## Proteome response of human HT-1080 fibrosarcoma cells to the LATS1/2 inhibitor NCGC-6782

The Hippo pathway kinases LATS1 and LATS2 phosphorylate the transcriptional co-activator YAP, which keeps it out of the nucleus. NCGC-6782 is a small-molecule LATS1/2 inhibitor that lets YAP enter the nucleus and switch on its target genes together with TEAD transcription factors. HT-1080 fibrosarcoma cells were treated with 1 µM NCGC-6782 or DMSO vehicle for 24 hours, and whole-cell lysates were compared by label-free mass spectrometry.

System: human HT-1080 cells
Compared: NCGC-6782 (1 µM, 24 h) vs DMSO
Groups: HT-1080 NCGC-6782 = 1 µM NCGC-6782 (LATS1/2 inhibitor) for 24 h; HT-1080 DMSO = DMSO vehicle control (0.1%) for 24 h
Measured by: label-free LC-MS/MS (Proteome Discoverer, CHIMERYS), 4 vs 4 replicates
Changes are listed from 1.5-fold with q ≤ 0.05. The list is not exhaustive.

Of 8190 proteins compared, 277 were higher and 235 lower in “HT-1080 NCGC-6782” than in “HT-1080 DMSO”.

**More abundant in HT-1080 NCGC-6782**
NAAA: 34-fold, 3/3 agree; CLK1: 28-fold, 4/4 agree; S1PR1: 24-fold, 4/4 agree; ESM1: 20-fold, 4/4 agree; AJUBA: 17-fold, 4/4 agree; ATP8B1: 9.3-fold, 4/4 agree; TEDC2: 8.7-fold, 3/3 agree; F3: 7.6-fold, 4/4 agree; FST: 7.5-fold, 4/4 agree; LIAT1: 7.4-fold, 3/3 agree; RAP1GAP2: 6.5-fold, 4/4 agree.
ZBTB18: 6.5-fold, 4/4 agree; IRS2: 6.4-fold, 4/4 agree; PLK2: 6.2-fold, 4/4 agree; ARHGEF26: 6-fold, 4/4 agree; ARVCF: 5.2-fold, 4/4 agree; RND3: 5.2-fold, 4/4 agree; BNC1: 5-fold, 4/4 agree; ITGB2: 4.9-fold, 4/4 agree; CADPS: 4.8-fold, 4/4 agree; CLK4: 4.7-fold, 4/4 agree; CCDC80: 4.6-fold, 4/4 agree.
CDCA3: 4.5-fold, 4/4 agree; CCN1: 4.4-fold, 4/4 agree; PTOV1: 4.4-fold, 4/4 agree; NRG1: 4.3-fold, 4/4 agree; SMTN: 4.2-fold, 4/4 agree; CDC20: 4.1-fold, 4/4 agree; KNSTRN: 3.9-fold, 4/4 agree; MTFR2: 3.9-fold, 4/4 agree; SERPINB7: 3.8-fold, 4/4 agree; SLBP: 3.8-fold, 4/4 agree; AMOTL2: 3.8-fold, 4/4 agree.
PWWP2A: 3.8-fold, 4/4 agree; CENPE: 3.7-fold, 4/4 agree; RELT: 3.6-fold, 4/4 agree; ETS2: 3.5-fold, 4/4 agree; DLC1: 3.5-fold, 4/4 agree; CD274: 3.4-fold, 4/4 agree; RAD51AP1: 3.4-fold, 4/4 agree; FOSL1: 3.3-fold, 4/4 agree; ARHGAP19: 3.3-fold, 4/4 agree; BTRC: 3.3-fold, 4/4 agree; RBM23: 3.3-fold, 3/3 agree.
PROSER2: 3.2-fold, 4/4 agree; TLE4: 3.2-fold, 4/4 agree; NR2F2: 3.2-fold, 4/4 agree; JUN: 3.1-fold, 4/4 agree; FANCE: 3.1-fold, 4/4 agree; KLF3: 3-fold, 4/4 agree; BUB1: 3-fold, 4/4 agree; FBN2: 3-fold, 4/4 agree; EXO1: 3-fold, 4/4 agree; INPP4B: 3-fold, 4/4 agree; ERBIN: 3-fold, 4/4 agree.
PCGF6: 3-fold, 4/4 agree; SNAPC1: 3-fold, 4/4 agree; POLR3G: 3-fold, 4/4 agree; UGCG: 2.9-fold, 4/4 agree; ANLN: 2.9-fold, 4/4 agree; STARD13: 2.8-fold, 4/4 agree; HOXB6: 2.8-fold, 4/4 agree; CCNB1: 2.8-fold, 4/4 agree; CCNA2: 2.8-fold, 4/4 agree; NRIP3: 2.8-fold, 4/4 agree; ANKRD13A: 2.7-fold, 4/4 agree.
WWC1: 2.7-fold, 4/4 agree; TPX2: 2.7-fold, 4/4 agree; LAYN: 2.7-fold, 4/4 agree; TBC1D2: 2.7-fold, 4/4 agree; TMEM154: 2.7-fold, 4/4 agree; HOXB4: 2.7-fold, 4/4 agree; RAD1: 2.6-fold, 4/4 agree; SASS6: 2.6-fold, 4/4 agree; SMURF2: 2.6-fold, 4/4 agree; ARHGAP11A: 2.6-fold, 4/4 agree; SERPINE1: 2.6-fold, 4/4 agree.
ETS1: 2.6-fold, 4/4 agree; CDCA2: 2.6-fold, 4/4 agree; GTSE1: 2.6-fold, 4/4 agree; SPDL1: 2.5-fold, 4/4 agree; TACC3: 2.5-fold, 4/4 agree; ZBED4: 2.5-fold, 4/4 agree; TTC14: 2.5-fold, 4/4 agree; CCBE1: 2.5-fold, 4/4 agree; FBXL6: 2.5-fold, 4/4 agree; UBE2S: 2.5-fold, 4/4 agree; PLCB4: 2.4-fold, 4/4 agree.
DTL: 2.4-fold, 4/4 agree; RASAL2: 2.4-fold, 4/4 agree; SLC25A33: 2.4-fold, 4/4 agree; CRIM1: 2.4-fold, 4/4 agree; NEDD4L: 2.4-fold, 4/4 agree; WNK4: 2.4-fold, 4/4 agree; CCP110: 2.4-fold, 4/4 agree; ARHGAP29: 2.4-fold, 4/4 agree; INCENP: 2.3-fold, 4/4 agree; TENM2: 2.3-fold, 4/4 agree; ADGRG6: 2.3-fold, 4/4 agree.
CPA4: 2.3-fold, 4/4 agree; PDE4DIP: 2.3-fold, 4/4 agree; CLK3: 2.3-fold, 4/4 agree; PKMYT1: 2.3-fold, 4/4 agree; HSD17B2: 2.3-fold, 4/4 agree; FRMD6: 2.3-fold, 4/4 agree; SKI: 2.3-fold, 4/4 agree; CENPQ: 2.2-fold, 4/4 agree; SLC7A2: 2.2-fold, 4/4 agree; AURKB: 2.2-fold, 4/4 agree; SESN2: 2.2-fold, 4/4 agree.
NEU3: 2.2-fold, 4/4 agree; NABP1: 2.2-fold, 4/4 agree; PPP1R13L: 2.2-fold, 4/4 agree; RFLNB: 2.2-fold, 4/4 agree; ECT2: 2.2-fold, 4/4 agree; NUSAP1: 2.2-fold, 4/4 agree; PTTG1IP: 2.2-fold, 4/4 agree; EIF5A2: 2.1-fold, 4/4 agree; CKAP2: 2.1-fold, 4/4 agree; BLM: 2.1-fold, 4/4 agree; BRCA1: 2.1-fold, 4/4 agree.
TUT1: 2.1-fold, 4/4 agree; DNA2: 2.1-fold, 4/4 agree; SEMA7A: 2.1-fold, 4/4 agree; EPG5: 2.1-fold, 4/4 agree; AKIRIN2: 2.1-fold, 4/4 agree; CCN2: 2.1-fold, 4/4 agree; KPNA2: 2.1-fold, 4/4 agree; UAP1: 2.1-fold, 4/4 agree; PRR11: 2.1-fold, 4/4 agree; LIMCH1: 2.1-fold, 4/4 agree; NKIRAS1: 2.1-fold, 4/4 agree.
RMI1: 2.1-fold, 4/4 agree; HMMR: 2-fold, 4/4 agree; BMP2K: 2-fold, 4/4 agree; TK1: 2-fold, 4/4 agree; ZCCHC9: 2-fold, 4/4 agree; TOPBP1: 2-fold, 4/4 agree; HIVEP1: 2-fold, 4/4 agree; MAFF: 2-fold, 4/4 agree; WDR76: 2-fold, 4/4 agree; MAP7D3: 2-fold, 4/4 agree; RACGAP1: 2-fold, 4/4 agree.
CDCA8: 2-fold, 4/4 agree; DCTPP1: 2-fold, 4/4 agree; PRC1: 2-fold, 4/4 agree; KHDRBS3: 2-fold, 4/4 agree; MIS18BP1: 2-fold, 4/4 agree; EVA1A: 2-fold, 4/4 agree; OIP5: 2-fold, 4/4 agree; AURKA: 2-fold, 4/4 agree; SPAG5: 2-fold, 4/4 agree; RAD18: 2-fold, 4/4 agree; OBI1: 1.9-fold, 4/4 agree.
PTPRF: 1.9-fold, 4/4 agree; PLK1: 1.9-fold, 4/4 agree; POMP: 1.9-fold, 4/4 agree; GINS2: 1.9-fold, 4/4 agree; TCEANC2: 1.9-fold, 4/4 agree; LOXL3: 1.9-fold, 4/4 agree; SHCBP1: 1.9-fold, 4/4 agree; MB21D2: 1.9-fold, 4/4 agree; TSPAN14: 1.9-fold, 4/4 agree; JMJD1C: 1.9-fold, 4/4 agree; CDCA5: 1.9-fold, 4/4 agree.
OTUD5: 1.9-fold, 4/4 agree; TJP2: 1.9-fold, 4/4 agree; RNF169: 1.9-fold, 4/4 agree; GPR176: 1.9-fold, 4/4 agree; KIFC1: 1.9-fold, 4/4 agree; RRM2: 1.9-fold, 4/4 agree; ALCAM: 1.8-fold, 4/4 agree; AXL: 1.8-fold, 4/4 agree; KIF18B: 1.8-fold, 4/4 agree; SSNA1: 1.8-fold, 4/4 agree; ATAD2: 1.8-fold, 4/4 agree.
HELLS: 1.8-fold, 4/4 agree; SLC38A1: 1.8-fold, 4/4 agree; PRDM15: 1.8-fold, 4/4 agree; ORC6: 1.8-fold, 4/4 agree; PTX3: 1.8-fold, 4/4 agree; TTK: 1.8-fold, 4/4 agree; TSR3: 1.8-fold, 4/4 agree; LMO7: 1.8-fold, 4/4 agree; DDR2: 1.8-fold, 4/4 agree; TICRR: 1.8-fold, 4/4 agree; MAP1LC3B2: 1.8-fold, 4/4 agree.
CKAP2L: 1.8-fold, 4/4 agree; UBE2T: 1.8-fold, 4/4 agree; ZNHIT6: 1.8-fold, 4/4 agree; GABARAPL2: 1.8-fold, 4/4 agree; DUS2: 1.8-fold, 4/4 agree; PDGFC: 1.8-fold, 4/4 agree; RPIA: 1.8-fold, 4/4 agree; FLT4: 1.8-fold, 4/4 agree; COL6A3: 1.7-fold, 4/4 agree; COL12A1: 1.7-fold, 4/4 agree; SLC6A8: 1.7-fold, 4/4 agree.
LOX: 1.7-fold, 4/4 agree; KIF11: 1.7-fold, 4/4 agree; ZNF106: 1.7-fold, 4/4 agree; KIF22: 1.7-fold, 4/4 agree; EDRF1: 1.7-fold, 4/4 agree; MASTL: 1.7-fold, 4/4 agree; DHX34: 1.7-fold, 4/4 agree; CAV1: 1.7-fold, 4/4 agree; PAWR: 1.7-fold, 4/4 agree; MKI67: 1.7-fold, 4/4 agree; FAM83D: 1.7-fold, 4/4 agree.
TUBA1A: 1.7-fold, 4/4 agree; CHEK1: 1.7-fold, 4/4 agree; TYMS: 1.7-fold, 4/4 agree; SPTY2D1: 1.7-fold, 4/4 agree; SH3BP4: 1.7-fold, 4/4 agree; KIF20A: 1.7-fold, 4/4 agree; CLASRP: 1.7-fold, 4/4 agree; RECQL4: 1.7-fold, 4/4 agree; POLR1E: 1.7-fold, 4/4 agree; PRSS23: 1.7-fold, 4/4 agree; KIF23: 1.7-fold, 4/4 agree.
PLAT: 1.7-fold, 4/4 agree; RAB3B: 1.7-fold, 4/4 agree; EIF1AD: 1.7-fold, 4/4 agree; UCK2: 1.7-fold, 4/4 agree; GNAI1: 1.7-fold, 4/4 agree; MET: 1.7-fold, 4/4 agree; LLPH: 1.6-fold, 4/4 agree; ZNF217: 1.6-fold, 4/4 agree; CENPU: 1.6-fold, 4/4 agree; HMOX2: 1.6-fold, 4/4 agree; CAVIN1: 1.6-fold, 4/4 agree.
ANXA3: 1.6-fold, 4/4 agree; ESCO2: 1.6-fold, 4/4 agree; BCL2L1: 1.6-fold, 4/4 agree; POLR1G: 1.6-fold, 4/4 agree; HJURP: 1.6-fold, 4/4 agree; CDC123: 1.6-fold, 4/4 agree; RAB11FIP1: 1.6-fold, 4/4 agree; ABL2: 1.6-fold, 4/4 agree; KNL1: 1.6-fold, 4/4 agree; KAT6A: 1.6-fold, 4/4 agree; KIF20B: 1.6-fold, 4/4 agree.
MLH1: 1.6-fold, 4/4 agree; PINX1: 1.6-fold, 4/4 agree; PHC3: 1.6-fold, 4/4 agree; RGS10: 1.6-fold, 4/4 agree; SRFBP1: 1.6-fold, 4/4 agree; PRKAG2: 1.6-fold, 4/4 agree; HK2: 1.6-fold, 4/4 agree; CCDC86: 1.6-fold, 4/4 agree; BUB1B: 1.6-fold, 4/4 agree; RIOX2: 1.6-fold, 4/4 agree; IFRD2: 1.6-fold, 4/4 agree.
DOK1: 1.6-fold, 4/4 agree; CHAF1B: 1.5-fold, 4/4 agree; NSUN5: 1.5-fold, 4/4 agree; LAMC2: 1.5-fold, 4/4 agree; RAB21: 1.5-fold, 4/4 agree; CDK2: 1.5-fold, 4/4 agree; LENG8: 1.5-fold, 4/4 agree; MNAT1: 1.5-fold, 4/4 agree; SLC4A7: 1.5-fold, 4/4 agree; PHRF1: 1.5-fold, 4/4 agree; RAPH1: 1.5-fold, 4/4 agree.
LARP4: 1.5-fold, 4/4 agree; MED6: 1.5-fold, 4/4 agree; GPT2: 1.5-fold, 4/4 agree; SPATS2: 1.5-fold, 4/4 agree; KDM1B: 1.5-fold, 4/4 agree; FANCI: 1.5-fold, 4/4 agree; MCL1: 1.5-fold, 4/4 agree; DLGAP5: 1.5-fold, 4/4 agree; DAGLB: 1.5-fold, 4/4 agree; DHX33: 1.5-fold, 4/4 agree; DHFR: 1.5-fold, 4/4 agree.
SDC1: 1.5-fold, 4/4 agree; ELOVL1: 1.5-fold, 4/4 agree.

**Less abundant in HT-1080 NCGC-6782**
RDH10: 21-fold, 2/2 agree; CEMIP: 11-fold, 4/4 agree; PTGES: 11-fold, 4/4 agree; TNC: 9.4-fold, 2/2 agree; LTBP1: 9.1-fold, 4/4 agree; FAM20C: 7.9-fold, 4/4 agree; ABTB2: 7.7-fold, 4/4 agree; TNS2: 7.1-fold, 4/4 agree; PLD1: 6.2-fold, 4/4 agree; GBP2: 6.1-fold, 4/4 agree; FBXL12: 6-fold, 4/4 agree; MAP2K6: 6-fold, 4/4 agree; SEMA6B: 5.7-fold, 4/4 agree; PTPRS: 5.7-fold, 4/4 agree; SH2B3: 5.2-fold, 3/3 agree; KDM4C: 5.2-fold, 4/4 agree; SPIN2A: 4.9-fold, 4/4 agree; PFKFB4: 4.8-fold, 4/4 agree.
ABHD2: 4.6-fold, 4/4 agree; PDE5A: 4.6-fold, 4/4 agree; FN1: 4.5-fold, 4/4 agree; BICC1: 4.4-fold, 2/2 agree; CXADR: 4.2-fold, 4/4 agree; ARL4C: 4.2-fold, 4/4 agree; CSF1: 4.1-fold, 4/4 agree; THBS2: 3.9-fold, 4/4 agree; DUSP4: 3.9-fold, 4/4 agree; ITGB3: 3.9-fold, 4/4 agree; LZTS2: 3.6-fold, 4/4 agree; SYNJ2: 3.6-fold, 4/4 agree; NUP210: 3.6-fold, 4/4 agree; HTRA1: 3.5-fold, 4/4 agree; PGM2L1: 3.5-fold, 4/4 agree; PSEN2: 3.5-fold, 4/4 agree; ARHGAP27: 3.5-fold, 4/4 agree; TRIM16: 3.4-fold, 3/3 agree.
NPR2: 3.3-fold, 4/4 agree; ZNF274: 3.3-fold, 4/4 agree; GNG2: 3.3-fold, 4/4 agree; TOX2: 3.2-fold, 4/4 agree; UBA7: 3.2-fold, 4/4 agree; ALDH3B1: 3.1-fold, 4/4 agree; TSPAN9: 3.1-fold, 4/4 agree; HMBOX1: 3.1-fold, 4/4 agree; TMEM132A: 3.1-fold, 4/4 agree; DDR1: 3.1-fold, 4/4 agree; PLXNA4: 3-fold, 4/4 agree; OMA1: 3-fold, 4/4 agree; LTBP3: 3-fold, 4/4 agree; ZER1: 3-fold, 3/3 agree; TIMP1: 3-fold, 4/4 agree; PDE8A: 3-fold, 4/4 agree; SLC1A3: 3-fold, 4/4 agree; GALNT4: 3-fold, 4/4 agree.
CDH11: 2.9-fold, 4/4 agree; TENM4: 2.9-fold, 4/4 agree; IRF2BPL: 2.9-fold, 4/4 agree; ARRB1: 2.9-fold, 4/4 agree; SPTLC3: 2.9-fold, 4/4 agree; SIPA1L1: 2.8-fold, 4/4 agree; ZBTB38: 2.8-fold, 4/4 agree; SLC20A1: 2.8-fold, 4/4 agree; SEMA4B: 2.7-fold, 4/4 agree; TPCN1: 2.7-fold, 4/4 agree; COQ8B: 2.7-fold, 4/4 agree; HMGCL: 2.6-fold, 4/4 agree; TPK1: 2.6-fold, 4/4 agree; COL4A1: 2.6-fold, 4/4 agree; NDRG1: 2.6-fold, 4/4 agree; BTD: 2.5-fold, 4/4 agree; AUH: 2.5-fold, 4/4 agree; ITPR1: 2.5-fold, 4/4 agree.
ARHGAP30: 2.5-fold, 4/4 agree; PHF21A: 2.5-fold, 4/4 agree; BICRAL: 2.5-fold, 4/4 agree; CD74: 2.5-fold, 4/4 agree; MANEA: 2.5-fold, 4/4 agree; NRP2: 2.4-fold, 4/4 agree; AHR: 2.4-fold, 4/4 agree; SLC17A5: 2.4-fold, 4/4 agree; ACSF2: 2.4-fold, 4/4 agree; PCDHGC3: 2.4-fold, 4/4 agree; IFIT3: 2.4-fold, 4/4 agree; TGFB2: 2.3-fold, 4/4 agree; COL6A1: 2.3-fold, 4/4 agree; RAB4B: 2.3-fold, 4/4 agree; FZD6: 2.3-fold, 4/4 agree; ITGA10: 2.3-fold, 4/4 agree; PREX1: 2.3-fold, 4/4 agree; ACTB: 2.3-fold, 4/4 agree.
DHRS1: 2.3-fold, 4/4 agree; SLC27A1: 2.2-fold, 4/4 agree; SLC14A1: 2.2-fold, 4/4 agree; PBXIP1: 2.2-fold, 4/4 agree; ITGA1: 2.2-fold, 4/4 agree; TOR4A: 2.2-fold, 4/4 agree; STC1: 2.2-fold, 4/4 agree; PNPLA8: 2.2-fold, 4/4 agree; FHOD3: 2.2-fold, 4/4 agree; TNFRSF1A: 2.2-fold, 4/4 agree; ZMYM3: 2.2-fold, 4/4 agree; PARP9: 2.2-fold, 4/4 agree; DENND2B: 2.2-fold, 4/4 agree; KANK2: 2.1-fold, 4/4 agree; ACSS2: 2.1-fold, 4/4 agree; TBL1X: 2.1-fold, 4/4 agree; TGFBR2: 2.1-fold, 4/4 agree; FURIN: 2.1-fold, 4/4 agree.
KLHL5: 2.1-fold, 4/4 agree; PRKACB: 2.1-fold, 4/4 agree; ZKSCAN1: 2.1-fold, 4/4 agree; GFPT2: 2.1-fold, 4/4 agree; TMEM87B: 2-fold, 4/4 agree; IGSF3: 2-fold, 4/4 agree; HSD17B8: 2-fold, 4/4 agree; RUNX3: 2-fold, 4/4 agree; MOCOS: 2-fold, 4/4 agree; CSNK1D: 2-fold, 4/4 agree; FLOT2: 2-fold, 4/4 agree; BMPR1A: 1.9-fold, 4/4 agree; RAB27B: 1.9-fold, 4/4 agree; JPH4: 1.9-fold, 4/4 agree; TLE3: 1.9-fold, 4/4 agree; TOM1: 1.9-fold, 4/4 agree; APOBEC3G: 1.9-fold, 4/4 agree; SERPINB1: 1.9-fold, 4/4 agree.
KIAA1671: 1.9-fold, 4/4 agree; ZMIZ1: 1.9-fold, 4/4 agree; SLC2A3: 1.9-fold, 4/4 agree; PIR: 1.9-fold, 4/4 agree; NEU1: 1.9-fold, 4/4 agree; MICAL2: 1.9-fold, 4/4 agree; ACTG1: 1.9-fold, 4/4 agree; PARP14: 1.9-fold, 4/4 agree; PLAU: 1.9-fold, 4/4 agree; RNF170: 1.9-fold, 4/4 agree; MADD: 1.9-fold, 4/4 agree; PARP4: 1.9-fold, 4/4 agree; ZDHHC13: 1.9-fold, 4/4 agree; TYSND1: 1.8-fold, 4/4 agree; POFUT2: 1.8-fold, 4/4 agree; SLC4A2: 1.8-fold, 4/4 agree; SLFN5: 1.8-fold, 4/4 agree; CLSTN1: 1.8-fold, 4/4 agree.
FUCA1: 1.8-fold, 4/4 agree; ITGB5: 1.8-fold, 4/4 agree; ENPP1: 1.8-fold, 4/4 agree; ACVR1: 1.8-fold, 4/4 agree; DDAH2: 1.8-fold, 4/4 agree; PLD3: 1.8-fold, 4/4 agree; PLXNA1: 1.8-fold, 4/4 agree; NME3: 1.8-fold, 4/4 agree; MARCHF6: 1.8-fold, 4/4 agree; CD109: 1.8-fold, 4/4 agree; B4GAT1: 1.8-fold, 4/4 agree; MVP: 1.8-fold, 4/4 agree; P4HA2: 1.8-fold, 4/4 agree; EXD2: 1.7-fold, 4/4 agree; SHB: 1.7-fold, 4/4 agree; TTYH3: 1.7-fold, 4/4 agree; ARSA: 1.7-fold, 4/4 agree; GSN: 1.7-fold, 4/4 agree.
RAB43: 1.7-fold, 4/4 agree; APPL2: 1.7-fold, 4/4 agree; RCOR3: 1.7-fold, 4/4 agree; DOCK1: 1.7-fold, 4/4 agree; TGFBR1: 1.7-fold, 4/4 agree; ENG: 1.7-fold, 4/4 agree; DCAF8: 1.7-fold, 4/4 agree; GPAT3: 1.7-fold, 4/4 agree; PDCD4: 1.7-fold, 4/4 agree; PSD3: 1.7-fold, 4/4 agree; NRP1: 1.7-fold, 4/4 agree; ALAD: 1.7-fold, 4/4 agree; CLIP2: 1.7-fold, 4/4 agree; NMI: 1.7-fold, 4/4 agree; FMNL2: 1.7-fold, 4/4 agree; PCCA: 1.7-fold, 4/4 agree; NIPA1: 1.7-fold, 4/4 agree; STING1: 1.7-fold, 4/4 agree.
LRP10: 1.7-fold, 4/4 agree; H6PD: 1.7-fold, 4/4 agree; ITGA2: 1.7-fold, 4/4 agree; SUN2: 1.7-fold, 4/4 agree; B4GALT1: 1.7-fold, 4/4 agree; TMCC3: 1.7-fold, 4/4 agree; ACP2: 1.7-fold, 4/4 agree; ABR: 1.6-fold, 4/4 agree; PPCS: 1.6-fold, 4/4 agree; LRP1: 1.6-fold, 4/4 agree; RNF213: 1.6-fold, 4/4 agree; MOV10: 1.6-fold, 4/4 agree; MICOS13: 1.6-fold, 4/4 agree; HERC1: 1.6-fold, 4/4 agree; PDP1: 1.6-fold, 4/4 agree; HIBCH: 1.6-fold, 4/4 agree; GLG1: 1.6-fold, 4/4 agree; MMP14: 1.6-fold, 4/4 agree.
MANBA: 1.6-fold, 4/4 agree; PTGFRN: 1.6-fold, 4/4 agree; CAT: 1.6-fold, 4/4 agree; SFXN3: 1.6-fold, 4/4 agree; MSRA: 1.6-fold, 4/4 agree; SIPA1L3: 1.6-fold, 4/4 agree; SMG6: 1.6-fold, 4/4 agree; ATP2B4: 1.6-fold, 4/4 agree; UBE2L6: 1.6-fold, 4/4 agree; RAB2B: 1.6-fold, 4/4 agree; PC: 1.6-fold, 4/4 agree; SUOX: 1.6-fold, 4/4 agree; LPCAT2: 1.6-fold, 4/4 agree; FNDC3B: 1.6-fold, 4/4 agree; KIF13B: 1.6-fold, 4/4 agree; FADS1: 1.6-fold, 4/4 agree; DNM1: 1.6-fold, 4/4 agree; ENDOD1: 1.6-fold, 4/4 agree.
TAPBP: 1.6-fold, 4/4 agree; LAMB1: 1.6-fold, 4/4 agree; NFKB2: 1.6-fold, 4/4 agree; GALE: 1.6-fold, 4/4 agree; NF1: 1.6-fold, 4/4 agree; PTPRA: 1.6-fold, 4/4 agree; TAP1: 1.5-fold, 4/4 agree; ADD3: 1.5-fold, 4/4 agree; ALDH1L1: 1.5-fold, 4/4 agree; AASS: 1.5-fold, 4/4 agree; DTX3L: 1.5-fold, 4/4 agree; SNX9: 1.5-fold, 4/4 agree; ANXA11: 1.5-fold, 4/4 agree; TRIM47: 1.5-fold, 4/4 agree; PRAG1: 1.5-fold, 4/4 agree; PTPRJ: 1.5-fold, 4/4 agree; NAV1: 1.5-fold, 4/4 agree; COL4A2: 1.5-fold, 4/4 agree.
SQOR: 1.5-fold, 4/4 agree.

Many of the strongest increases are well-known YAP/TEAD targets, among them AJUBA, CCN1 (CYR61), ESM1, tissue factor (F3) and RhoE (RND3). Mitotic and cell-cycle proteins such as CDC20, CDCA3, DTL and KNSTRN also rise, which fits a shift toward proliferation. Several extracellular matrix and TGF-beta pathway proteins fall, including tenascin, fibronectin, LTBP1, thrombospondin-2 and TGFBR2.